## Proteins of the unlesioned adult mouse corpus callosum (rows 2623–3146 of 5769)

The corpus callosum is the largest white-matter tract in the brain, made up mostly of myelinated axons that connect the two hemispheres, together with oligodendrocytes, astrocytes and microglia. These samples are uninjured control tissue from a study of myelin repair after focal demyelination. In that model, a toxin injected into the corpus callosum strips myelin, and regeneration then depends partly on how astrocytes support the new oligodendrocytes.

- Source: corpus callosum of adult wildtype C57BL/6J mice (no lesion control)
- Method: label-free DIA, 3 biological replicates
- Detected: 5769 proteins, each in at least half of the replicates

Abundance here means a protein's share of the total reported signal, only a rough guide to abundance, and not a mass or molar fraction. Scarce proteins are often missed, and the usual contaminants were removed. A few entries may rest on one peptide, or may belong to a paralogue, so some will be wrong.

H2bc26/H2bu2: 17 ppm; Ufc1: 16 ppm; Castor2: 16 ppm; Sf3a3: 16 ppm; Ntng1: 16 ppm; Slc24a4: 16 ppm; Phaf1: 16 ppm; Emb: 16 ppm; Snx30: 16 ppm; Serpini1: 16 ppm; Cdkl5: 16 ppm; Bub3: 16 ppm; Slc1a1: 16 ppm; Nwd2: 16 ppm; Amer2: 16 ppm; Pdxdc1: 16 ppm; Dctn5: 16 ppm; Tmem132a: 16 ppm; Pdap1: 16 ppm; Vamp7: 16 ppm; Mmab: 16 ppm.
Ik: 16 ppm; Mlec: 16 ppm; Itfg1: 16 ppm; Numb: 16 ppm; Rab8b: 16 ppm; Cyth2: 16 ppm; Cbr4: 16 ppm; Nipsnap3b: 16 ppm; Hdac6: 16 ppm; Gtf2i: 16 ppm; Fibp: 16 ppm; Maip1: 16 ppm; Pcyt1a: 16 ppm; Trpm3: 16 ppm; Hectd3: 16 ppm; Tgm2: 16 ppm; Psme2: 16 ppm; Emc4: 16 ppm; Rps21: 16 ppm; Katnal1: 16 ppm; Camk1: 16 ppm.
Urod: 16 ppm; Ptgds: 16 ppm; Gba2: 16 ppm; Clcn6: 16 ppm; Erh: 16 ppm; Ptp4a2: 16 ppm; Eps15: 16 ppm; Adcy2: 16 ppm; Ptcd3: 16 ppm; Vps4a: 16 ppm; Mcam: 16 ppm; Tmem126a: 16 ppm; Pik3c3: 15 ppm; Cobl: 15 ppm; Plbd2: 15 ppm; Isoc1: 15 ppm; Pef1: 15 ppm; Prickle2: 15 ppm; Cnpy2: 15 ppm; Dtymk: 15 ppm; Stxbp6: 15 ppm.
Efnb3: 15 ppm; Arfgef1: 15 ppm; Adcy8: 15 ppm; Dek: 15 ppm; Tceal5: 15 ppm; Rpl32: 15 ppm; G3bp1: 15 ppm; Aldh4a1: 15 ppm; Bola1: 15 ppm; Apool: 15 ppm; Inpp5f: 15 ppm; Ckmt2: 15 ppm; Bola2: 15 ppm; Lin7c: 15 ppm; Fmnl1: 15 ppm; Efl1: 15 ppm; Emc3: 15 ppm; Eef1e1: 15 ppm; Synrg: 15 ppm; Nt5m: 15 ppm; Cox7c: 15 ppm.
Krt8: 15 ppm; Bcat2: 15 ppm; Itgb1: 15 ppm; Plch2: 15 ppm; Tm9sf2: 15 ppm; Pak5: 15 ppm; Adck1: 15 ppm; Eif3j1/Eif3j2: 15 ppm; Dnajb2: 15 ppm; Nudt10/Nudt11: 15 ppm; Elmod1: 15 ppm; Hspb1: 15 ppm; Ube2z: 15 ppm; Crocc: 15 ppm; Nol3: 15 ppm; Ntrk3: 15 ppm; Tstd3: 15 ppm; Srgap1: 15 ppm; Gpcpd1: 15 ppm; Spata2l: 15 ppm; Plpp6: 15 ppm.
Cntn4: 15 ppm; Kyat3: 15 ppm; Itm2c: 15 ppm; Slc23a2: 15 ppm; Rgs7bp: 15 ppm; Ddi2: 15 ppm; Faim2: 15 ppm; Naga: 15 ppm; Abcb8: 15 ppm; Rer1: 15 ppm; Nsdhl: 15 ppm; Mrps27: 15 ppm; Kcnj3: 15 ppm; Ago3: 15 ppm; Gng7: 15 ppm; Pcbp3: 15 ppm; Osbpl9: 15 ppm; Usp19: 15 ppm; Atg4b: 15 ppm; Celf6: 15 ppm; Smpd1: 15 ppm.
Asphd2: 14 ppm; Zmpste24: 14 ppm; Ap3s2: 14 ppm; Rplp1: 14 ppm; Tmem263: 14 ppm; Tra2b: 14 ppm; C1qa: 14 ppm; Gpc4: 14 ppm; Retreg2: 14 ppm; Wipi2: 14 ppm; Brox: 14 ppm; Rab15: 14 ppm; Rmc1: 14 ppm; Ahnak2: 14 ppm; Top2b: 14 ppm; Scn8a: 14 ppm; Eif3k: 14 ppm; Islr2: 14 ppm; Abcf1: 14 ppm; Ankrd29: 14 ppm; Dock10: 14 ppm.
Serpinh1: 14 ppm; Ube3c: 14 ppm; Dap3: 14 ppm; Poldip2: 14 ppm; Ado: 14 ppm; Pnpla8: 14 ppm; Tagln: 14 ppm; Golga7: 14 ppm; Gclm: 14 ppm; Psme3: 14 ppm; Cpeb3: 14 ppm; Nt5c3a: 14 ppm; Gyg1: 14 ppm; Iscu: 14 ppm; Mt3: 14 ppm; Pkn1: 14 ppm; Cfap36: 14 ppm; Yars2: 14 ppm; Cbl: 14 ppm; Cpd: 14 ppm; Timm22: 14 ppm.
Tigar: 14 ppm; Lrrc8c: 14 ppm; Chmp6: 14 ppm; Rasal2: 14 ppm; Tagln2: 14 ppm; Rabgef1: 14 ppm; Ano10: 14 ppm; Plekhb1: 14 ppm; Sec23b: 14 ppm; Kcna6: 14 ppm; Abca2: 14 ppm; Ube4a: 14 ppm; Psmg2: 14 ppm; Pptc7: 14 ppm; Slirp: 14 ppm; Psap: 14 ppm; Edc4: 14 ppm; Lgi2: 14 ppm; Slc4a3: 14 ppm; Nt5e: 14 ppm; Ndufab1: 14 ppm.
Wdr77: 14 ppm; Yjefn3: 14 ppm; Akr1e2: 14 ppm; H1-2: 14 ppm; Mark3: 14 ppm; Rab31: 14 ppm; Kif3a: 14 ppm; mt-Nd2: 13 ppm; Fer1l5: 13 ppm; Sh2d5: 13 ppm; Grid1: 13 ppm; Lamtor2: 13 ppm; Aarsd1: 13 ppm; Idi1: 13 ppm; Txn2: 13 ppm; Glmn: 13 ppm; Rps6kc1: 13 ppm; Snrpg: 13 ppm; C3: 13 ppm; Smu1: 13 ppm; Clpp: 13 ppm.
Cygb: 13 ppm; Mlc1: 13 ppm; Mydgf: 13 ppm; Slc25a20: 13 ppm; Grm7: 13 ppm; Nrbp1: 13 ppm; Lzic: 13 ppm; Clint1: 13 ppm; Inpp5j: 13 ppm; Lsm2: 13 ppm; Jam3: 13 ppm; Eif2b2: 13 ppm; Cdk17: 13 ppm; Rab30: 13 ppm; Cacnb3: 13 ppm; Extl2: 13 ppm; Acp2: 13 ppm; Vti1b: 13 ppm; Ahi1: 13 ppm; Fam169a: 13 ppm; Ppp1r14a: 13 ppm.
Rgs20: 13 ppm; Cisd2: 13 ppm; Cnr1: 13 ppm; Nup93: 13 ppm; Sardh: 13 ppm; Dynll1: 13 ppm; Ewsr1: 13 ppm; Acot2: 13 ppm; Sephs1: 13 ppm; Itgb8: 13 ppm; Ranbp2: 13 ppm; Dkc1: 13 ppm; Ugt8: 13 ppm; Myo1b: 13 ppm; Spire1: 13 ppm; Pam: 13 ppm; Bltp3b: 13 ppm; Tmem132b: 13 ppm; Zfyve1: 13 ppm; Sh3gl3: 13 ppm; Arl2: 13 ppm.
Slmap: 13 ppm; Ankrd34a: 13 ppm; Arl15: 13 ppm; Ddx42: 13 ppm; Mri1: 13 ppm; Cacng3: 13 ppm; Gdpgp1: 12 ppm; Skic8: 12 ppm; Nt5c3b: 12 ppm; Cenpv: 12 ppm; Usp8: 12 ppm; Gng4: 12 ppm; Kctd4: 12 ppm; Pzp: 12 ppm; Homer2: 12 ppm; Ubl3: 12 ppm; Coa3: 12 ppm; Metap2: 12 ppm; Ipcef1: 12 ppm; Ckm: 12 ppm; Tars2: 12 ppm.
Mars2: 12 ppm; Ace: 12 ppm; Robo2: 12 ppm; Rftn2: 12 ppm; Zyg11b: 12 ppm; Fahd1: 12 ppm; Mast1: 12 ppm; Arhgap4: 12 ppm; Cdc42ep4: 12 ppm; Cuta: 12 ppm; Sarnp: 12 ppm; Sphk2: 12 ppm; Pex14: 12 ppm; Mtap: 12 ppm; Gng3: 12 ppm; Ttpal: 12 ppm; Smdt1: 12 ppm; Dmac2l: 12 ppm; Rpl35: 12 ppm; Tial1: 12 ppm; Mrps23: 12 ppm.
Naa30: 12 ppm; Ptpmt1: 12 ppm; Igsf21: 12 ppm; Ranbp9: 12 ppm; Kcnj10: 12 ppm; Nrgn: 12 ppm; Arl6: 12 ppm; Fdxr: 12 ppm; Tlnrd1: 12 ppm; Hnrnpul1: 12 ppm; Rpl19: 12 ppm; Trhde: 12 ppm; Chmp2a: 12 ppm; Ppp2r2d: 12 ppm; Ttc1: 12 ppm; Metap1: 12 ppm; Setd3: 12 ppm; Nudt16l1: 12 ppm; Rab11fip2: 12 ppm; Dock2: 12 ppm; Stk38l: 12 ppm.
Sirt3: 12 ppm; Rabif: 12 ppm; Magi1: 12 ppm; Gsdme: 12 ppm; Pacs2: 12 ppm; Anp32e: 12 ppm; Stt3a: 12 ppm; Nell2: 12 ppm; Egfr: 12 ppm; Shisa6: 12 ppm; Stat3: 12 ppm; Mgrn1: 12 ppm; Tm9sf4: 11 ppm; Lman1: 11 ppm; Coq7: 11 ppm; Smarca1: 11 ppm; Calcoco1: 11 ppm; Lsm4: 11 ppm; Prom1: 11 ppm; Impdh2: 11 ppm; Cnbp: 11 ppm.
Haghl: 11 ppm; Sugp2: 11 ppm; Fam131b: 11 ppm; Lrrtm1: 11 ppm; Ampd3: 11 ppm; Tbcel: 11 ppm; Eif4enif1: 11 ppm; Tkfc: 11 ppm; Ncoa5: 11 ppm; Ccz1: 11 ppm; Cpped1: 11 ppm; Rbx1: 11 ppm; Eif2b5: 11 ppm; Pdlim1: 11 ppm; Uncharacterized protein C2orf72 homolog (Q9CYS6): 11 ppm; Dcun1d1: 11 ppm; Tubgcp2: 11 ppm; Chm: 11 ppm; Pmpcb: 11 ppm; Dcaf7: 11 ppm; Dpp9: 11 ppm.
Srsf10: 11 ppm; Sema4a: 11 ppm; Xpot: 11 ppm; Arpin: 11 ppm; Pnpt1: 11 ppm; Kcna4: 11 ppm; Itm2b: 11 ppm; Ppip5k1: 11 ppm; Mindy1: 11 ppm; Jph3: 11 ppm; Sh2b1: 11 ppm; Sec23ip: 11 ppm; Agap1: 11 ppm; Acbd3: 11 ppm; Akt2: 11 ppm; Cyb5a: 11 ppm; C1ql3: 11 ppm; Cbx3: 11 ppm; Pcdh9: 11 ppm; Mrps30: 11 ppm; Atg5: 11 ppm.
Sypl1: 11 ppm; Coq9: 11 ppm; Celf4: 11 ppm; Eif2s3x: 11 ppm; Dnajc10: 11 ppm; Dnajc7: 11 ppm; Dazap1: 11 ppm; Rps6ka2: 11 ppm; Tmem43: 11 ppm; Mcrip1: 11 ppm; Cbs: 11 ppm; Atl3: 11 ppm; Adar: 11 ppm; Arfgap2: 11 ppm; Pgam5: 11 ppm; Map7: 11 ppm; Tm9sf3: 11 ppm; Esyt2: 11 ppm; Sgpl1: 11 ppm; Tmsb10: 11 ppm; Hccs: 11 ppm.
Chmp4b: 11 ppm; Abcg2: 11 ppm; Itgam: 11 ppm; P4ha1: 11 ppm; Rnf214: 11 ppm; Ghitm: 11 ppm; Fxr1: 11 ppm; Anapc1: 11 ppm; Supv3l1: 11 ppm; Cpne2: 11 ppm; Brinp2: 11 ppm; Dusp15: 11 ppm; Snap29: 11 ppm; Arsa: 11 ppm; Usp24: 11 ppm; Ranbp3: 11 ppm; Ptbp1: 11 ppm; Emc7: 11 ppm; Ufsp2: 11 ppm; Tiam2: 11 ppm; Mrpl4: 11 ppm.
Col4a2: 11 ppm; Sbds: 11 ppm; Vps8: 11 ppm; Ech1: 10 ppm; F3: 10 ppm; Ago2: 10 ppm; Selenot: 10 ppm; Sf1: 10 ppm; Stk11: 10 ppm; Tsc2: 10 ppm; Ssr1: 10 ppm; Apba1: 10 ppm; Adgrb3: 10 ppm; Herc4: 10 ppm; Prkaa2: 10 ppm; Tubgcp3: 10 ppm; Ptprg: 10 ppm; Hace1: 10 ppm; Dis3l2: 10 ppm; Mrrf: 10 ppm; Atp12a: 10 ppm.
Exoc6: 10 ppm; Letmd1: 10 ppm; Scn1b: 10 ppm; Ccdc17: 10 ppm; Mrpl12: 10 ppm; Shc3: 10 ppm; Bag3: 10 ppm; Cpt2: 10 ppm; Rtn4rl2: 10 ppm; Babam2: 10 ppm; Niban2: 10 ppm; Aspscr1: 10 ppm; Adcyap1r1: 10 ppm; Nlrx1: 10 ppm; Pitpnm3: 10 ppm; Gfer: 10 ppm; Rem2: 10 ppm; Elavl2: 10 ppm; Ubl4a: 10 ppm; Plekha6: 10 ppm; Atrn: 10 ppm.
Rp2: 10 ppm; Anpep: 10 ppm; Fam136a: 10 ppm; Ppp2r2c: 10 ppm; Erbin: 10 ppm; Seh1l: 10 ppm; Enpp2: 10 ppm; Cdh11: 10 ppm; Cnot7: 10 ppm; Lsm3: 10 ppm; Nudt5: 10 ppm; Ccsap: 10 ppm; Rabggtb: 10 ppm; Tmem256: 10 ppm; Plxnd1: 10 ppm; Iah1: 10 ppm; Fn1: 10 ppm; Osbpl11: 9.9 ppm; Prkra: 9.9 ppm; Srp9: 9.9 ppm; Hax1: 9.9 ppm.
Tpbg: 9.9 ppm; Mrps2: 9.9 ppm; Memo1: 9.9 ppm; Otud6b: 9.9 ppm; Cdk18: 9.9 ppm; Rab9a: 9.9 ppm; Pik3r1: 9.9 ppm; Fubp3: 9.9 ppm; Akt1: 9.9 ppm; Htra1: 9.9 ppm; Cpsf6: 9.9 ppm; Ebp: 9.8 ppm; Dmd: 9.8 ppm; Gca: 9.8 ppm; Gfm2: 9.8 ppm; Nsmf: 9.8 ppm; Acp6: 9.8 ppm; Ctsa: 9.8 ppm; Nudt9: 9.8 ppm; Ankrd28: 9.8 ppm; Bckdha: 9.8 ppm.
Ubfd1: 9.8 ppm; Grik2: 9.8 ppm; Gys1: 9.8 ppm; Golt1b: 9.8 ppm; Srp68: 9.7 ppm; Mrpl10: 9.7 ppm; Ankrd13d: 9.7 ppm; Celf1: 9.7 ppm; Mlst8: 9.7 ppm; Frrs1l: 9.7 ppm; Cirbp: 9.7 ppm; Vps36: 9.7 ppm; Sirt5: 9.7 ppm; Calu: 9.6 ppm; Arhgef6: 9.6 ppm; Erc1: 9.6 ppm; Syap1: 9.6 ppm; Dhx29: 9.6 ppm; Plxnc1: 9.6 ppm; Ppp1r2: 9.6 ppm.